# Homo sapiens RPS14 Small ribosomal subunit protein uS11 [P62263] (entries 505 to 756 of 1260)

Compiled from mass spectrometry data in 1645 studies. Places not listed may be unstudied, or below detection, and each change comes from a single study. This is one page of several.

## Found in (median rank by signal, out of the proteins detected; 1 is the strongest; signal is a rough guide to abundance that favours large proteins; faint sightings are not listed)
Hs 766T cells: #350 of 2400 (2 studies, 330 to 360)
mature scar: #270 of 1400 (1 study)
lateral ganglionic eminence: #200 of 770 (1 study)
451Lu cells: #450 of 4000 (1 study)
ovarian carcinoma: #470 of 4400 (1 study)
BxPC-3 cells: #420 of 3300 (3 studies, 270 to 420)
BT12 cells: #350 of 2400 (1 study)
EBC-1 cells: #510 of 5000 (2 studies, 130 to 880)
RMG-1 cells: #360 of 2500 (1 study)
A549 cells (Homo sapiens with Human adenovirus C serotype 5): #540 of 5600 (1 study)
2102Ep cells: #410 of 3200 (1 study)
patient-derived glioblastoma cells: #460 of 4100 (1 study)
liver: #500 of 4700 (20 studies, middle half 330 to 740)
B cells: #390 of 2900 (3 studies, 100 to 3200)
U2OS cells: #510 of 4800 (20 studies, middle half 270 to 840)
pancreatic tumor epithelium: #420 of 3200 (1 study)
bone marrow leukemic blasts: #340 of 2200 (1 study)
interventricular septum: #550 of 5400 (1 study)
prostate cancer cells: #500 of 4500 (4 studies, 160 to 650)
pancreatic stellate cells: #380 of 2600 (2 studies)
LN-229 cells: #330 of 2000 (2 studies, 180 to 470)
olfactory bulb: #430 of 3300 (1 study)
LOUCY cells: #450 of 3600 (1 study)
LNCaP-abl cells: #320 of 1900 (1 study)
HK-2 cells (Homo sapiens with Severe acute respiratory syndrome coronavirus 2): #500 of 4300 (1 study)
SK-N-SH cells (Homo sapiens with Severe acute respiratory syndrome coronavirus 2): #520 of 4600 (1 study)
ascending colon: #360 of 2300 (1 study)
hepatocyte spheroids: #440 of 3200 (3 studies, 360 to 580)
skin dermal-epidermal junction: #230 of 920 (1 study)
hTERT RPE-1 cells: #650 of 7100 (3 studies, 230 to 2000)
TIG-3 cells: #640 of 6700 (1 study)
iPSC-derived skeletal muscle cells: #270 of 1200 (1 study)
pelvis: #580 of 5400 (1 study)
distal colon: #310 of 1600 (1 study)
Calu-3 cells (Homo sapiens with Severe acute respiratory syndrome coronavirus 2): #680 of 7400 (4 studies, 68 to 1700)
low-density neutrophils: #450 of 3200 (1 study)
RH36 cells: #520 of 4300 (1 study)
AC16 cells (Homo sapiens with Severe acute respiratory syndrome coronavirus 2): #530 of 4400 (1 study)
C-28/I2 cells: #490 of 3800 (1 study)
CFPAC-1 cells: #370 of 2200 (2 studies, 340 to 400)
hepatocytes: #480 of 3500 (7 studies, 300 to 840)
placental villi (Homo sapiens with Zika virus): #460 of 3200 (1 study)
KBM-7 cells: #700 of 7500 (1 study)
MKL-1 cells (Homo sapiens with Merkel cell polyomavirus): #500 of 3900 (1 study)
glioblastoma: #470 of 3400 (8 studies, middle half 210 to 530)
BPH1 cells: #320 of 1600 (1 study)
astrocytes (Homo sapiens with Severe acute respiratory syndrome coronavirus 2): #610 of 5600 (1 study)
naive pluripotent stem cells: #530 of 4300 (1 study)
proximal colon: #320 of 1600 (1 study)
HPAC cells: #400 of 2400 (3 studies, 280 to 1500)
colorectal tumor: #520 of 4000 (5 studies, 230 to 660)
cartilage chondrocytes: #450 of 3100 (1 study)
QH cells: #490 of 3500 (1 study)
bladder cancer cell lines: #570 of 4900 (1 study)
subplate: #240 of 830 (1 study)
PEO1 cells: #650 of 6300 (1 study)
fibroblastic foci: #370 of 2000 (2 studies, 230 to 510)
nasal epithelium ALI culture (Homo sapiens with Severe acute respiratory syndrome coronavirus 2): #540 of 4300 (1 study)
placental villi: #470 of 3200 (1 study)
lung alveoli: #340 of 1700 (1 study)
CA1 region of hippocampus: #610 of 5300 (1 study)
pancreatic duct-like organoids: #600 of 5200 (2 studies, 590 to 610)
bone marrow stromal cells: #440 of 2800 (2 studies, 430 to 460)
epidermal keratinocytes: #450 of 2900 (3 studies, 150 to 770)
stem cell-derived cardiomyocyte aggregates: #530 of 4000 (1 study)
coronary artery smooth muscle cells: #500 of 3600 (2 studies, 500 to 510)
nasal epithelium ALI culture: #550 of 4300 (1 study)
lung airway cells: #320 of 1500 (1 study)
UPMM3 cells: #480 of 3200 (1 study)
Huh7 cells (Homo sapiens with MERS coronavirus): #700 of 6900 (1 study)
internal thoracic artery endothelial cells: #460 of 3000 (1 study)
H1792 cells: #460 of 2900 (1 study)
colorectal cancer organoids: #580 of 4600 (4 studies, 320 to 1300)
BEAS-2B cells: #430 of 2500 (3 studies, 100 to 1400)
monocyte-derived mature dendritic cells (Homo sapiens with Human alphaherpesvirus 2): #530 of 3900 (1 study)
NCI-H292 cells: #380 of 2000 (1 study)
intestine: #420 of 2400 (2 studies, 310 to 520)
foreskin fibroblasts: #470 of 3000 (3 studies, 110 to 1700)
perirhinal cortex: #600 of 4900 (1 study)
lymph node: #390 of 2000 (1 study)
HSMM-C3 cells: #560 of 4100 (1 study)
skeletal muscle organoids: #270 of 920 (1 study)
small intestine epithelium: #260 of 890 (1 study)
mature monocyte-derived dendritic cells (Homo sapiens with human herpesvirus 1): #540 of 3800 (1 study)
TEX cells: #730 of 6800 (1 study)
SW480 and SW620 cells: #540 of 3700 (1 study)
ileal surface epithelium: #290 of 1100 (1 study)
oral squamous cell carcinoma tissue: #370 of 1700 (1 study)
bone marrow-derived mesenchymal stromal cells: #230 of 650 (1 study)
jejunal enteroids: #740 of 6700 (1 study)
lung microvascular endothelial cells: #610 of 4600 (1 study)
bone marrow mesenchymal stem cells: #570 of 4000 (3 studies, 86 to 1300)
intervertebral disc (Homo sapiens with Mycobacterium tuberculosis): #340 of 1400 (1 study)
primary hepatocytes: #630 of 4900 (3 studies, 430 to 750)
mature monocyte-derived dendritic cells: #560 of 3800 (1 study)
A673 cells: #700 of 5900 (2 studies, 210 to 1200)
decidua: #400 of 1900 (1 study)
glomeruli: #370 of 1600 (3 studies, 350 to 570)
ovary: #550 of 3600 (2 studies, 540 to 570)
C-33 A cells: #340 of 1400 (1 study)
dental pulp stem cells: #610 of 4400 (1 study)
LNCaP AI cells: #760 of 6700 (1 study)
esophagus: #490 of 2800 (6 studies, 120 to 820)
entorhinal cortex: #650 of 4800 (1 study)
choroid plexus organoids: #740 of 6300 (1 study)
WaGa cells (Homo sapiens with Merkel cell polyomavirus): #610 of 4200 (1 study)
monocyte-derived mature dendritic cells (Homo sapiens with Human alphaherpesvirus 1): #590 of 3900 (1 study)
organotypic epidermis: #780 of 6700 (1 study)
Capan-2 cells: #470 of 2400 (3 studies, 350 to 500)
dermal interstitial fluid: #340 of 1300 (1 study)
iPSC-derived macrophages: #650 of 4500 (4 studies, 270 to 1100)
chorionic villus: #250 of 680 (1 study)
monocyte-derived mature dendritic cells: #610 of 3900 (1 study)
HCC38 cells: #300 of 960 (1 study)
2-cell embryo: #760 of 6100 (1 study)
cortical organoids: #680 of 4800 (5 studies, 430 to 1200)
diffuse intrinsic pontine glioma cells: #500 of 2600 (1 study)
OSU-CLL cells: #280 of 840 (1 study)
subcutaneous adipose tissue: #610 of 3900 (3 studies, 550 to 1300)
MOLT-4 cells: #730 of 5600 (2 studies, 660 to 800)
dermal microvascular endothelial cells: #800 of 6700 (2 studies, 87 to 1500)
mature monocyte-derived dendritic cells (Homo sapiens with human herpesvirus 2): #610 of 3800 (1 study)
Caco-2 cells (Homo sapiens with Severe acute respiratory syndrome coronavirus 2): #710 of 5100 (4 studies, 160 to 1000)
RT-112 cells: #510 of 2600 (2 studies, 270 to 740)
peripheral blood leukocytes: #640 of 4100 (1 study)
prostate tumor xenograft: #390 of 1500 (1 study)
trigeminal ganglion: #480 of 2300 (1 study)
circulating osteoprogenitor cells: #540 of 2900 (1 study)
intestinal organoids: #350 of 1200 (2 studies, 170 to 520)
synovial fibroblasts: #640 of 4100 (2 studies, 500 to 780)
alveoli: #380 of 1400 (1 study)
GAMG cells: #840 of 7000 (2 studies, 310 to 1400)
UPMM2 cells: #550 of 3000 (1 study)
skeletal muscle myotubes: #590 of 3400 (2 studies, 310 to 880)
aortic valve: #630 of 3800 (1 study)
skin: #500 of 2400 (14 studies, middle half 310 to 750)
thyroid: #450 of 1900 (3 studies, 420 to 590)
urinary bladder: #570 of 3100 (2 studies, 470 to 670)
iPSC-derived cardioids: #700 of 4600 (1 study)
WI-38 cells: #520 of 2500 (1 study)
SCaBER cells: #760 of 5400 (1 study)
breast lobules: #310 of 900 (1 study)
iPSC-derived microglia: #720 of 4800 (4 studies, 200 to 2100)
adipocytes: #640 of 3700 (2 studies, 520 to 750)
KMS-34 cells: #710 of 4700 (1 study)
brainstem: #660 of 4000 (1 study)
luminal progenitor cells: #800 of 5800 (1 study)
endothelial cells: #540 of 2700 (2 studies, 300 to 780)
WM989-A6-G3 cells: #180 of 280 (1 study)
uterosacral ligament: #310 of 870 (1 study)
glioblastoma stem cells: #570 of 2900 (2 studies, 340 to 800)
cortical neurons: #490 of 2200 (1 study)
bile duct: #560 of 2800 (2 studies, 170 to 950)
vertebra: #800 of 5700 (1 study)
heart: #560 of 2800 (5 studies, 410 to 1200)
pancreatic cancer cell lines: #630 of 3500 (1 study)
RD cells (Homo sapiens with Enterovirus A71): #550 of 2600 (1 study)
Hs 578T cells: #820 of 5600 (2 studies, 760 to 870)
UPMD2 cells: #610 of 3200 (1 study)
muscle-tendon tissue: #600 of 3000 (1 study)
brain: #750 of 4700 (5 studies, 190 to 1600)
umbilical cord blood: #510 of 2200 (1 study)
KM12L4a cells: #830 of 5600 (1 study)
fibroblasts (Homo sapiens with human cytomegalovirus): #900 of 6600 (1 study)
inner foreskin: #270 of 580 (1 study)
Ewing sarcoma xenograft tumors (Homo sapiens with Mus musculus): #830 of 5600 (1 study)
N/TERT-1 keratinocytes: #920 of 6900 (1 study)
acute myeloid leukemia cells: #730 of 4300 (1 study)
DAOY cells: #860 of 5900 (2 studies, 250 to 1500)
pancreatic neuroendocrine neoplasm: #940 of 7000 (1 study)
myospheres: #560 of 2500 (1 study)
D283 Med cells: #1100 of 9600 (1 study)
left ventricle: #800 of 5000 (5 studies, 670 to 1700)
urothelial tumor cells: #690 of 3700 (1 study)
skin-derived mast cells: #730 of 4100 (1 study)
valve interstitial cells: #1000 of 7600 (1 study)
terminal ileum: #450 of 1500 (1 study)
pericytes: #930 of 6500 (1 study)
placenta barrier model: #970 of 7000 (1 study)
1411H cells: #530 of 2100 (1 study)
cultured adipocytes: #900 of 6000 (1 study)
CD4+CCR6+ T cells: #820 of 5000 (1 study)
breast: #600 of 2600 (5 studies, 210 to 800)
myocardium: #620 of 2800 (1 study)
cultured breast cell line: #980 of 6900 (1 study)
jejunal mucosa: #950 of 6400 (1 study)
reticulocytes: #400 of 1200 (1 study)
BT-474 cells: #900 of 5800 (4 studies, 130 to 2500)
MDA-MB-436 cells: #480 of 1600 (1 study)
bone marrow stromal stem cells: #720 of 3700 (1 study)
outer foreskin: #300 of 600 (1 study)
urothelial tumoroids: #750 of 3800 (1 study)
SiHa cells: #460 of 1400 (1 study)
Huh7 cells (Homo sapiens with SARS coronavirus): #980 of 6500 (1 study)
brown adipocytes: #680 of 3100 (1 study)
pancreatic β-like cell spheroids: #600 of 2400 (1 study)
coronary artery: #360 of 880 (1 study)
iPS cells: #710 of 3400 (5 studies, 65 to 900)
HFFF-TERT fibroblasts (Homo sapiens with Vaccinia virus): #1000 of 6900 (2 studies)
iPSC-derived cortical neurons: #910 of 5500 (2 studies, 120 to 1700)
sonicate fluid: #650 of 2700 (1 study)
MCF7-TR cells: #440 of 1300 (1 study)
high-grade glioma: #730 of 3500 (2 studies, 420 to 1000)
colon mucosa: #760 of 3700 (4 studies, 660 to 1200)
sperm: #720 of 3300 (8 studies, middle half 590 to 1000)
HaCaT cells (Homo sapiens with Human alphaherpesvirus 1): #950 of 5800 (1 study)
HFFF-TERT fibroblasts: #1000 of 6900 (2 studies, 970 to 1100)
neuroblastoma cells: #490 of 1600 (3 studies, 100 to 720)
buccal epithelial cells: #260 of 440 (1 study)
pancreatic tumor stroma: #550 of 1900 (1 study)
tumor interstitial fluid: #600 of 2200 (1 study)
tumor: #1000 of 6200 (1 study)
bone marrow plasma cells: #890 of 4900 (2 studies, 310 to 1500)
NB1 cells: #1200 of 8300 (2 studies, 140 to 2200)
kidney cortex: #710 of 3100 (3 studies, 42 to 1100)
BT-20 cells: #990 of 6000 (2 studies, 130 to 1800)
gingiva: #480 of 1400 (1 study)
pericytes (Homo sapiens with Human immunodeficiency virus 1 with Severe acute respiratory syndrome coronavirus 2): #1000 of 6500 (1 study)
pancreatic tumor: #920 of 5100 (4 studies, 460 to 1700)
embryoid bodies: #1100 of 7200 (1 study)
jejunal enterocytes: #1000 of 6200 (1 study)
HepaRG cells: #610 of 2200 (3 studies, 390 to 710)
peripheral blood mononuclear cells: #1000 of 5900 (5 studies, 120 to 1700)
chronic lymphocytic leukemia cells: #810 of 3800 (3 studies, 140 to 820)
left ventricle myocardium: #700 of 2800 (1 study)
iPSC-derived neural stem cells: #520 of 1500 (1 study)
PeTa cells: #810 of 3700 (1 study)
gingival crevicular fluid (Homo sapiens with microbial community): #660 of 2500 (1 study)
SNU-423 cells: #1100 of 6600 (1 study)
paraganglioma: #800 of 3500 (1 study)
U1 cells (Homo sapiens with Human immunodeficiency virus 1): #1100 of 6400 (1 study)
gastric tumor tissue immune cells: #550 of 1600 (1 study)
pericytes (Homo sapiens with Severe acute respiratory syndrome coronavirus 2): #1100 of 6500 (1 study)
kidney: #750 of 3000 (9 studies, middle half 380 to 920)
semen: #590 of 1800 (1 study)
PANC-1 and stellate cell co-culture: #660 of 2200 (1 study)
skin mast cells: #760 of 2900 (1 study)
OKF6/TERT1 cells: #910 of 4100 (1 study)
meningioma: #570 of 1600 (2 studies, 540 to 600)
air-liquid interface bronchial epithelial cultures (Homo sapiens with Rhinovirus C): #620 of 1900 (1 study)
bronchoalveolar lavage fluid: #630 of 2000 (3 studies, 550 to 760)
ARPE-19 cells: #1200 of 6600 (2 studies, 210 to 2100)
visceral adipose tissue: #700 of 2400 (2 studies, 600 to 790)
menstrual blood-derived mesenchymal stem cells: #520 of 1300 (1 study)
glomerulus: #580 of 1600 (6 studies, 260 to 1100)
cerebral cortex: #990 of 4600 (6 studies, 160 to 2400)
Patu-T cells: #770 of 2800 (1 study)
A549 cells (Homo sapiens with Simian adenovirus Y25 with Severe acute respiratory syndrome coronavirus 2): #1200 of 6400 (1 study)
iPSC-derived neural stem cells (Homo sapiens with Zika virus): #570 of 1500 (1 study)
mammary xenograft tumor (Homo sapiens with Mus musculus): #1300 of 8100 (1 study)
Tig120 fibroblasts: #870 of 3500 (1 study)
tubulointerstitium: #530 of 1300 (1 study)